**Membrane-anchored lipid-binding protein LAM5 (LAM5) in Saccharomyces cerevisiae [P43560]**

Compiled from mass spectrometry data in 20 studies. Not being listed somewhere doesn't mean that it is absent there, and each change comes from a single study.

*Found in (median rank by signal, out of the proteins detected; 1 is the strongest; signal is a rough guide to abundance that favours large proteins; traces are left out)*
cultured cells; #2300 of 4000 (10 studies, middle half 1800 to 2500)

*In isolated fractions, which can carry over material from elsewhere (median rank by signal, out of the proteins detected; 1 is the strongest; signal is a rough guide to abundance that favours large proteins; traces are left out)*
cultured cells, ER membranes, Rtn1 immunoisolation; #110 of 1600 (1 study)
cultured cells, ER membranes, Elo3 immunoisolation; #230 of 2100 (1 study)
cultured cells, carbonate-washed membranes; #430 of 2900 (1 study)

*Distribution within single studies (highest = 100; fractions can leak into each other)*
fractions of cultured cells: ER membranes, Rtn1 immunoisolation 100, carbonate-washed membranes 17, crude membranes 7, whole 3

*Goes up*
wild-type Saccharomyces cerevisiae cells grown in SCD medium | tunicamycin (4 h) vs untreated | 3.5x (n=4)
wild-type Saccharomyces cerevisiae cells grown in SCD medium | tunicamycin (4 h) vs untreated, in rpn4 deletion cells | 3.9x (n=4)
Saccharomyces cerevisiae cells grown in synthetic complete glucose medium | ups1Δ vs wild type | 1.7x (n=4)
clarified lysate of Saccharomyces cerevisiae BY4742 cells from log-phase culture | desiccated and rehydrated soluble fraction vs total lysate | 2x (n=3)
whole-cell homogenate of Saccharomyces cerevisiae (strain SSY122) cells grown in SCD medium | 2 ug/ml tunicamycin (3 h) vs untreated | quantified only in tunicamycin (n=3)

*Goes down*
Saccharomyces cerevisiae chemostat cultures at dilution rate 0.2 per hour | nitrogen limitation (C/N 30) vs carbon limitation | 1.4x (n=2)
Saccharomyces cerevisiae chemostat cultures at dilution rate 0.2 per hour | nitrogen limitation (C/N 50) vs carbon limitation | 1.6x (n=2)
Saccharomyces cerevisiae cells | 2 h recovery vs YPE growth, wild type | 1.6x (n=3)

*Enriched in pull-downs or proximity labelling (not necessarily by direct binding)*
anti-HA pull-downs from Saccharomyces cerevisiae cell lysates | HA-PUB1 WT pull-down vs background control pull-down | 3.7x (n=5)
GFP-Trap pull-downs from baker's yeast cells | Pwp2-GFP pull-down vs GFP alone, both with empty vector | quantified only in Pwp2 ev (n=4)
GFP-Trap pull-downs from baker's yeast cells | Pwp2-GFP pull-down vs GFP alone, both with b2-DHFR clogger induced | quantified only in Pwp2 clogger (n=4)

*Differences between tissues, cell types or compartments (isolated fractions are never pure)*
Saccharomyces cerevisiae cells expressing Elo3 bait grown in SCD complete medium | Elo3-isolated ER membranes vs whole cell lysate | 23x higher (n=3)
Saccharomyces cerevisiae cells expressing Rtn1 bait grown in SCD complete medium | Rtn1-isolated ER membranes vs whole cell lysate | 21x higher (n=3)

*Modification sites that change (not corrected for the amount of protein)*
S103 phosphorylation (P43560): Saccharomyces cerevisiae wild-type cells grown in synthetic dextrose complete medium | nitrogen starvation vs exponential growth, wild type | 2.4x lower (n=6)
S103 phosphorylation (P43560): Saccharomyces cerevisiae BY4741 cells | starvation vs exponential growth | 5.1x lower (n=2)
S106 phosphorylation (P43560): Saccharomyces cerevisiae cells grown in synthetic dextrose complete medium | rapamycin for 1 h vs untreated, in npr1 deletion cells | 1.9x higher (n=3)
S106 phosphorylation (P43560): Saccharomyces cerevisiae cells grown in SD medium | 8 days of starvation vs exponential growth, both untreated | 4.1x higher (n=3)
S106 phosphorylation (P43560): Saccharomyces cerevisiae wild-type cells grown in synthetic dextrose complete medium | nitrogen starvation vs exponential growth, wild type | 1.9x higher (n=6)
S113 phosphorylation (P43560): Saccharomyces cerevisiae cells grown in SD medium | 8 days of starvation vs exponential growth, both untreated | 5.2x lower (n=3)
S113 phosphorylation (P43560): Saccharomyces cerevisiae BY4741 cells | starvation vs exponential growth | 5.7x lower (n=2)
S140 phosphorylation (P43560): Saccharomyces cerevisiae BY4741 cells | starvation vs exponential growth | 1.6x higher (n=2)
S149 phosphorylation (P43560): Saccharomyces cerevisiae cells grown in synthetic dextrose complete medium | rapamycin for 1 h vs untreated, in npr1 deletion cells | 1.7x higher (n=3)
S149 phosphorylation (P43560): Saccharomyces cerevisiae BY4741 cells | starvation vs exponential growth | quantified only in Exponential (n=2)
S81 phosphorylation (P43560): Saccharomyces cerevisiae cells grown in SD medium | 8 days of starvation vs exponential growth, both untreated | quantified only in day 8 untreated (n=3)
S99 phosphorylation (P43560): Saccharomyces cerevisiae wild-type cells grown in synthetic dextrose complete medium | nitrogen starvation vs exponential growth, wild type | 2.1x lower (n=6)
T110 phosphorylation (P43560): Saccharomyces cerevisiae wild-type cells grown in synthetic dextrose complete medium | nitrogen starvation vs exponential growth, wild type | 1.7x higher (n=6)
T110 phosphorylation (P43560): Saccharomyces cerevisiae BY4741 cells | starvation vs exponential growth | 2.1x lower (n=2)
T143 phosphorylation (P43560): Saccharomyces cerevisiae BY4741 cells | starvation vs exponential growth | 8.1x lower (n=2)
T165 phosphorylation (P43560): Saccharomyces cerevisiae wild-type cells grown in synthetic dextrose complete medium | nitrogen starvation vs exponential growth, wild type | 1.5x lower (n=6)